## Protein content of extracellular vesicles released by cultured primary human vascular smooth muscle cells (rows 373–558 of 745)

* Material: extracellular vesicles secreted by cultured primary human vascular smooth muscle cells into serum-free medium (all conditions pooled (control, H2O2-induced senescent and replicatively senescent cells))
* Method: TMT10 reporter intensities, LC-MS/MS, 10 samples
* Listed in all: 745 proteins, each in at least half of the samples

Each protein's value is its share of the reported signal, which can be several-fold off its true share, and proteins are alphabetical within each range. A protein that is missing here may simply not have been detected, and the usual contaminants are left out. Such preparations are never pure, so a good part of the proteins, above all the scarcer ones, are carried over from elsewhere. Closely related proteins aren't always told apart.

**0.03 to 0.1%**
{"Gene": "ACTR3", "Accession": "P61158", "Annotated in": "cytoplasm and cytoskeleton"}
{"Gene": "ADK", "Accession": "P55263", "Annotated in": "nucleus and cytoplasm"}
{"Gene": "ALCAM", "Accession": "Q13740", "Annotated in": "cell membrane and cell projection"}
{"Gene": "APEH", "Accession": "P13798", "Annotated in": "cytoplasm"}
{"Gene": "APMAP", "Accession": "Q9HDC9", "Annotated in": "membrane"}
{"Gene": "ARPC1B", "Accession": "O15143", "Annotated in": "cytoplasm and cytoskeleton"}
{"Gene": "ARPC2", "Accession": "O15144", "Annotated in": "cytoplasm and cytoskeleton"}
{"Gene": "ATIC", "Accession": "P31939", "Annotated in": "cytoplasm and cytosol"}
{"Gene": "ATP5F1D", "Accession": "P30049", "Annotated in": "mitochondrion"}
{"Gene": "B2M", "Accession": "P61769", "Annotated in": "secreted and cell surface"}
{"Gene": "B4DE59", "Accession": "B4DE59", "Annotated in": ""}
{"Gene": "BAG2", "Accession": "O95816", "Annotated in": ""}
{"Gene": "BMP1", "Accession": "P13497", "Annotated in": "Golgi and secreted"}
{"Gene": "BZW1", "Accession": "Q7L1Q6", "Annotated in": ""}
{"Gene": "CAND1", "Accession": "Q86VP6", "Annotated in": "cytoplasm and nucleus"}
{"Gene": "CAPN2", "Accession": "P17655", "Annotated in": "cytoplasm and cell membrane"}
{"Gene": "CAV1", "Accession": "Q03135", "Annotated in": "Golgi and cell membrane"}
{"Gene": "CCN1", "Accession": "O00622", "Annotated in": "secreted"}
{"Gene": "CD151", "Accession": "P48509", "Annotated in": "cell membrane"}
{"Gene": "CD47", "Accession": "Q08722", "Annotated in": "cell membrane"}
{"Gene": "CD55", "Accession": "P08174", "Annotated in": "cell membrane and secreted"}
{"Gene": "CD82", "Accession": "P27701", "Annotated in": "cell membrane and cytoplasmic vesicle"}
{"Gene": "CD9", "Accession": "P21926", "Annotated in": "cell membrane and membrane"}
{"Gene": "CDH2", "Accession": "P19022", "Annotated in": "cell membrane and sarcolemma"}
{"Gene": "CNP", "Accession": "P09543", "Annotated in": "membrane and melanosome"}
{"Gene": "COL15A1", "Accession": "P39059", "Annotated in": "secreted and extracellular space"}
{"Gene": "COL5A2", "Accession": "P05997", "Annotated in": "secreted and extracellular space"}
{"Gene": "COPB1", "Accession": "P53618", "Annotated in": "cytoplasm and Golgi"}
{"Gene": "CPNE1", "Accession": "Q99829", "Annotated in": "nucleus and cytoplasm"}
{"Gene": "CTNNB1", "Accession": "P35222", "Annotated in": "cytoplasm and nucleus"}
{"Gene": "DKFZp686K18196", "Accession": "Q6N092", "Annotated in": ""}
{"Gene": "EEF1B2", "Accession": "P24534", "Annotated in": ""}
{"Gene": "EEF1D", "Accession": "P29692", "Annotated in": "nucleus"}
{"Gene": "EEF1G", "Accession": "P26641", "Annotated in": ""}
{"Gene": "EIF3A", "Accession": "Q14152", "Annotated in": "cytoplasm"}
{"Gene": "EIF3C/EIF3CL", "Accession": "Q99613", "Annotated in": "cytoplasm"}
{"Gene": "EIF3I", "Accession": "Q13347", "Annotated in": "cytoplasm"}
{"Gene": "EIF3L", "Accession": "Q9Y262", "Annotated in": "cytoplasm"}
{"Gene": "ELOB", "Accession": "Q15370", "Annotated in": "nucleus"}
{"Gene": "EPB41L2", "Accession": "O43491", "Annotated in": "cytoplasm and cytoskeleton"}
{"Gene": "EPHA2", "Accession": "P29317", "Annotated in": "cell membrane and cell projection"}
{"Gene": "ERO1A", "Accession": "Q96HE7", "Annotated in": "endoplasmic reticulum and Golgi"}
{"Gene": "EXT2", "Accession": "Q93063", "Annotated in": "Golgi and endoplasmic reticulum"}
{"Gene": "FAT1", "Accession": "Q14517", "Annotated in": "cell membrane and nucleus"}
{"Gene": "FBLN1", "Accession": "P23142", "Annotated in": "secreted and extracellular space"}
{"Gene": "FERMT2", "Accession": "Q96AC1", "Annotated in": "cytoplasm and cell cortex"}
{"Gene": "FKBP1A", "Accession": "P62942", "Annotated in": "cytoplasm and cytosol"}
{"Gene": "FLII", "Accession": "Q13045", "Annotated in": "nucleus and cytoplasm"}
{"Gene": "FLOT2", "Accession": "Q14254", "Annotated in": "cell membrane and membrane"}
{"Gene": "GALK1", "Accession": "P51570", "Annotated in": ""}
{"Gene": "GBE1", "Accession": "Q04446", "Annotated in": ""}
{"Gene": "GIPC1", "Accession": "O14908", "Annotated in": "cytoplasm and membrane"}
{"Gene": "GLIPR2", "Accession": "Q9H4G4", "Annotated in": "Golgi"}
{"Gene": "GNAQ", "Accession": "P50148", "Annotated in": "cell membrane and Golgi"}
{"Gene": "GNAS", "Accession": "P63092", "Annotated in": "cell membrane"}
{"Gene": "GNG12", "Accession": "Q9UBI6", "Annotated in": "cell membrane"}
{"Gene": "GPX1", "Accession": "P07203", "Annotated in": "cytoplasm and mitochondrion"}
{"Gene": "GREM1", "Accession": "O60565", "Annotated in": "secreted"}
{"Gene": "GSTO1", "Accession": "P78417", "Annotated in": "cytoplasm and cytosol"}
{"Gene": "GYS1", "Accession": "P13807", "Annotated in": ""}
{"Gene": "H2AC14/H2AC12", "Accession": "Q99878", "Annotated in": "nucleus and chromosome"}
{"Gene": "H3C15/H3-4/H3C1/…", "Accession": "Q71DI3", "Annotated in": "nucleus and chromosome"}
{"Gene": "HNRNPK", "Accession": "P61978", "Annotated in": "cytoplasm and nucleus"}
{"Gene": "HRAS/NRAS", "Accession": "P01112", "Annotated in": "cell membrane and Golgi"}
{"Gene": "INHBA", "Accession": "P08476", "Annotated in": "secreted"}
{"Gene": "IPO7", "Accession": "O95373", "Annotated in": "cytoplasm and nucleus"}
{"Gene": "ITGB3", "Accession": "P05106", "Annotated in": "cell membrane and cell projection"}
{"Gene": "LOX", "Accession": "P28300", "Annotated in": "secreted and extracellular space"}
{"Gene": "MDH1", "Accession": "P40925", "Annotated in": "cytoplasm and cytosol"}
{"Gene": "MMP14", "Accession": "P50281", "Annotated in": "cell membrane and melanosome"}
{"Gene": "MTPN", "Accession": "P58546", "Annotated in": "cytoplasm and nucleus"}
{"Gene": "MYL12A/MYL12B", "Accession": "P19105", "Annotated in": ""}
{"Gene": "MYO1B", "Accession": "O43795", "Annotated in": ""}
{"Gene": "NAMPT", "Accession": "P43490", "Annotated in": "nucleus and cytoplasm"}
{"Gene": "NAP1L1", "Accession": "F8W543", "Annotated in": ""}
{"Gene": "NAPA", "Accession": "P54920", "Annotated in": "cell membrane"}
{"Gene": "NIBAN2", "Accession": "Q96TA1", "Annotated in": "cytoplasm and cytosol"}
{"Gene": "NQO1", "Accession": "P15559", "Annotated in": "cytoplasm and cytosol"}
{"Gene": "OXSR1", "Accession": "O95747", "Annotated in": "cytoplasm"}
{"Gene": "PARK7", "Accession": "Q99497", "Annotated in": "cell membrane and cytoplasm"}
{"Gene": "PCOLCE", "Accession": "Q15113", "Annotated in": "secreted"}
{"Gene": "PDCD6", "Accession": "O75340", "Annotated in": "endoplasmic reticulum and cytoplasmic vesicle"}
{"Gene": "PFKL", "Accession": "P17858", "Annotated in": "cytoplasm"}
{"Gene": "PGD", "Accession": "P52209", "Annotated in": "cytoplasm"}
{"Gene": "PLAUR", "Accession": "Q03405", "Annotated in": "cell membrane and cell projection"}
{"Gene": "PLS3", "Accession": "P13797", "Annotated in": "cytoplasm"}
{"Gene": "PLSCR3", "Accession": "Q9NRY6", "Annotated in": "mitochondrion and nucleus"}
{"Gene": "PPIB", "Accession": "P23284", "Annotated in": "virion and endoplasmic reticulum"}
{"Gene": "PPP1CB", "Accession": "P62140", "Annotated in": "cytoplasm and nucleus"}
{"Gene": "PPP2R1A", "Accession": "P30153", "Annotated in": "cytoplasm and nucleus"}
{"Gene": "PRDX4", "Accession": "Q13162", "Annotated in": "cytoplasm and endoplasmic reticulum"}
{"Gene": "PRKAR2A", "Accession": "P13861", "Annotated in": "cytoplasm and cell membrane"}
{"Gene": "PRMT1", "Accession": "Q99873", "Annotated in": "nucleus and nucleoplasm"}
{"Gene": "PRNP", "Accession": "Q6FGR8", "Annotated in": ""}
{"Gene": "PSMB7", "Accession": "Q99436", "Annotated in": "cytoplasm and nucleus"}
{"Gene": "PSMC4", "Accession": "P43686", "Annotated in": "cytoplasm and nucleus"}
{"Gene": "PSMD14", "Accession": "O00487", "Annotated in": ""}
{"Gene": "PSMD6", "Accession": "Q15008", "Annotated in": ""}
{"Gene": "PTGIS", "Accession": "Q16647", "Annotated in": "endoplasmic reticulum"}
{"Gene": "RAB14", "Accession": "P61106", "Annotated in": "recycling endosome and early endosome membrane"}
{"Gene": "RAB5C", "Accession": "P51148", "Annotated in": "cell membrane and early endosome membrane"}
{"Gene": "RAC1/RAC2", "Accession": "P63000", "Annotated in": "cell membrane and melanosome"}
{"Gene": "RALA", "Accession": "P11233", "Annotated in": "cell membrane and cleavage furrow"}
{"Gene": "RDX", "Accession": "P35241", "Annotated in": "cell membrane and cytoplasm"}
{"Gene": "RHOA", "Accession": "P61586", "Annotated in": "cell membrane and cytoplasm"}
{"Gene": "RPL10A", "Accession": "P62906", "Annotated in": "cytoplasm"}
{"Gene": "RPL14", "Accession": "P50914", "Annotated in": "cytoplasm"}
{"Gene": "RPL15", "Accession": "P61313", "Annotated in": "cytoplasm"}
{"Gene": "RPL18", "Accession": "Q07020", "Annotated in": "cytoplasm and cytosol"}
{"Gene": "RPL19", "Accession": "P84098", "Annotated in": "cytoplasm"}
{"Gene": "RPL21", "Accession": "P46778", "Annotated in": "cytoplasm and cytosol"}
{"Gene": "RPL23", "Accession": "P62829", "Annotated in": "cytoplasm"}
{"Gene": "RPL24", "Accession": "P83731", "Annotated in": "cytoplasm"}
{"Gene": "RPL27", "Accession": "P61353", "Annotated in": "cytoplasm and cytosol"}
{"Gene": "RPL29", "Accession": "P47914", "Annotated in": "cytoplasm"}
{"Gene": "RPL30", "Accession": "P62888", "Annotated in": "cytoplasm"}
{"Gene": "RPL31", "Accession": "P62899", "Annotated in": "cytoplasm"}
{"Gene": "RPL34", "Accession": "P49207", "Annotated in": "cytoplasm and cytosol"}
{"Gene": "RPL35A", "Accession": "P18077", "Annotated in": "cytoplasm"}
{"Gene": "RPL9", "Accession": "P32969", "Annotated in": "cytoplasm"}
{"Gene": "RPS15", "Accession": "P62841", "Annotated in": "cytoplasm"}
{"Gene": "RPS15A", "Accession": "P62244", "Annotated in": "cytoplasm and nucleus"}
{"Gene": "RPS21", "Accession": "P63220", "Annotated in": "cytoplasm and cytosol"}
{"Gene": "RPS24", "Accession": "P62847", "Annotated in": "cytoplasm and nucleus"}
{"Gene": "RPS25", "Accession": "P62851", "Annotated in": "cytoplasm"}
{"Gene": "RPS26/RPS26P11", "Accession": "P62854", "Annotated in": "cytoplasm and cytosol"}
{"Gene": "RRAS2", "Accession": "P62070", "Annotated in": "cell membrane and Golgi"}
{"Gene": "RUVBL1", "Accession": "Q9Y265", "Annotated in": "nucleus and nucleoplasm"}
{"Gene": "S100A10", "Accession": "P60903", "Annotated in": ""}
{"Gene": "S100A9", "Accession": "P06702", "Annotated in": "secreted and cytoplasm"}
{"Gene": "SARS1", "Accession": "P49591", "Annotated in": "cytoplasm and nucleus"}
{"Gene": "SCARB2", "Accession": "Q14108", "Annotated in": "lysosome"}
{"Gene": "SEPT7", "Accession": "A0A024RA87", "Annotated in": ""}
{"Gene": "SEPTIN11", "Accession": "Q9NVA2", "Annotated in": "cytoplasm and cytoskeleton"}
{"Gene": "SEPTIN2", "Accession": "Q15019", "Annotated in": "cytoplasm and cytoskeleton"}
{"Gene": "SFRP1", "Accession": "Q8N474", "Annotated in": "secreted"}
{"Gene": "SLC2A1", "Accession": "P11166", "Annotated in": "cell membrane and melanosome"}
{"Gene": "SNX6", "Accession": "Q9UNH7", "Annotated in": "early endosome and early endosome membrane"}
{"Gene": "SOD1", "Accession": "P00441", "Annotated in": "cytoplasm and nucleus"}
{"Gene": "SRGN", "Accession": "P10124", "Annotated in": "cytoplasmic granule and cytolytic granule"}
{"Gene": "SSC5D", "Accession": "A1L4H1", "Annotated in": "secreted and cytoplasm"}
{"Gene": "STC1", "Accession": "P52823", "Annotated in": "secreted"}
{"Gene": "STOM", "Accession": "P27105", "Annotated in": "cell membrane and cytoplasm"}
{"Gene": "TAGLN2", "Accession": "P37802", "Annotated in": ""}
{"Gene": "TIMP1", "Accession": "P01033", "Annotated in": "secreted"}
{"Gene": "TNFRSF11B", "Accession": "O00300", "Annotated in": "secreted"}
{"Gene": "TSG101", "Accession": "Q99816", "Annotated in": "cytoplasm and early endosome membrane"}
{"Gene": "TTYH3", "Accession": "Q9C0H2", "Annotated in": "cell membrane"}
{"Gene": "TUBA4A", "Accession": "P68366", "Annotated in": "cytoplasm and cytoskeleton"}
{"Gene": "TUBB6", "Accession": "Q9BUF5", "Annotated in": "cytoplasm and cytoskeleton"}
{"Gene": "TXN", "Accession": "P10599", "Annotated in": "nucleus and cytoplasm"}
{"Gene": "TXNRD1", "Accession": "Q16881", "Annotated in": "cytoplasm and nucleus"}
{"Gene": "UBA6", "Accession": "A0AVT1", "Annotated in": ""}
{"Gene": "UCHL1", "Accession": "P09936", "Annotated in": "cytoplasm and endoplasmic reticulum"}
{"Gene": "USO1", "Accession": "O60763", "Annotated in": "cytoplasm and cytosol"}
{"Gene": "VARS1", "Accession": "P26640", "Annotated in": ""}
{"Gene": "VPS35", "Accession": "Q96QK1", "Annotated in": "cytoplasm and membrane"}
{"Gene": "VPS4A/VPS4B", "Accession": "Q9UN37", "Annotated in": "late endosome membrane and midbody"}
{"Gene": "YBX1", "Accession": "P67809", "Annotated in": "cytoplasm and nucleus"}
{"Gene": "YWHAQ", "Accession": "P27348", "Annotated in": "cytoplasm"}

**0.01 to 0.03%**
{"Gene": "ADH5", "Accession": "P11766", "Annotated in": "cytoplasm"}
{"Gene": "ALDH16A1", "Accession": "Q8IZ83", "Annotated in": ""}
{"Gene": "ATP2B1", "Accession": "P20020", "Annotated in": "cell membrane and basolateral cell membrane"}
{"Gene": "CAMK2D", "Accession": "Q13557", "Annotated in": "cell membrane and sarcolemma"}
{"Gene": "CCDC80", "Accession": "Q76M96", "Annotated in": "secreted and extracellular space"}
{"Gene": "CHMP4B", "Accession": "Q9H444", "Annotated in": "cytoplasm and cytosol"}
{"Gene": "CORO1C", "Accession": "Q9ULV4", "Annotated in": "cell membrane and cell projection"}
{"Gene": "DLST", "Accession": "P36957", "Annotated in": "mitochondrion and nucleus"}
{"Gene": "DNAJA1", "Accession": "P31689", "Annotated in": "membrane and cytoplasm"}
{"Gene": "DNAJB4", "Accession": "Q9UDY4", "Annotated in": "cytoplasm and cell membrane"}
{"Gene": "DYNC1I2", "Accession": "Q13409", "Annotated in": "cytoplasm and cytoskeleton"}
{"Gene": "EGFR", "Accession": "P00533", "Annotated in": "cell membrane and endoplasmic reticulum"}
{"Gene": "EIF3B", "Accession": "P55884", "Annotated in": "cytoplasm and stress granule"}
{"Gene": "EIF3F", "Accession": "O00303", "Annotated in": "cytoplasm"}
{"Gene": "ELOC", "Accession": "Q15369", "Annotated in": "nucleus"}
{"Gene": "HSPB6", "Accession": "O14558", "Annotated in": "cytoplasm and nucleus"}
{"Gene": "NAGK", "Accession": "Q9UJ70", "Annotated in": ""}
{"Gene": "NCKAP1", "Accession": "Q9Y2A7", "Annotated in": "cell membrane and cell projection"}
{"Gene": "NPM1", "Accession": "P06748", "Annotated in": "nucleus and nucleolus"}
{"Gene": "P3H1", "Accession": "Q32P28", "Annotated in": "endoplasmic reticulum and secreted"}
{"Gene": "PABPC1", "Accession": "P11940", "Annotated in": "cytoplasm and stress granule"}
{"Gene": "PLOD3", "Accession": "O60568", "Annotated in": "rough endoplasmic reticulum and endoplasmic reticulum"}
{"Gene": "PLXNA3/PLXNA1", "Accession": "P51805", "Annotated in": "cell membrane"}
{"Gene": "PTGS1", "Accession": "P23219", "Annotated in": "microsome membrane and endoplasmic reticulum"}
{"Gene": "PTK7", "Accession": "Q13308", "Annotated in": "membrane and cell junction"}
{"Gene": "STAM2/STAM", "Accession": "O75886", "Annotated in": "cytoplasm and early endosome membrane"}